== Coiled-coil domain-containing protein 171 (Ccdc171), Mus musculus [E9Q1U1] ==

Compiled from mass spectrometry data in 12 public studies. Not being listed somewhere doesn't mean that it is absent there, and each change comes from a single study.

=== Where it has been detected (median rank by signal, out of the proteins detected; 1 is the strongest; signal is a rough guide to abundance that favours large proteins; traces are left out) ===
  cortical GFP-negative cells: rank 220 of 3200 (1 study)
  femur: rank 1200 of 6200 (1 study)
  forearm bone: rank 1300 of 6400 (1 study)
  pelvis: rank 1300 of 6100 (1 study)
  round spermatids: rank 1500 of 7000 (1 study)
  calvaria: rank 2200 of 4600 (1 study)
  right atrium: rank 2900 of 5500 (1 study)
  striatum: rank 4100 of 7800 (1 study)
  left atrium: rank 3600 of 5500 (1 study)
  immortalized bone marrow-derived macrophages: rank 3500 of 5100 (1 study)
  NIH-3T3 cells: rank 4200 of 6800 (1 study)
  brain: rank 3900 of 5900 (1 study)
  liver: rank 4900 of 8700 (2 studies, 4600 to 5100)

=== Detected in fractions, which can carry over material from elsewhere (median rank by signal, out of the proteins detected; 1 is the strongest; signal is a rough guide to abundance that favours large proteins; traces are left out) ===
  primary hepatocytes, culture medium: rank 410 of 2900 (1 study)

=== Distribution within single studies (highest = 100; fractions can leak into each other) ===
  right atrium 100, left atrium 78, right ventricle 38, left ventricle 29

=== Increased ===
  zygotene vs leptotene spermatocytes, in sorted male germ cells from mouse testis: 5.9x (n=3)

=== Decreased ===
  ethanol vs untreated, in Bbs4 knockout cells, in mouse kidney medullary (KM) cells: quantified only in Bbs4 KO untreated (n=3)
  CDAHFD vs regular chow, in liver of mice: 1.7x (n=6)

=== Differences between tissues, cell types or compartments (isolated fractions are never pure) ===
  GFP-positive interneurons vs GFP-negative cells, both from sham mice, in Mus musculus: 3.6x higher (n=6)
  right atrium vs right ventricle, in heart tissue of mice: 2.6x higher (n=3)
  epithelial cell-enriched fraction vs whole jejunum tissue, in Mus musculus: 1.7x higher (n=9)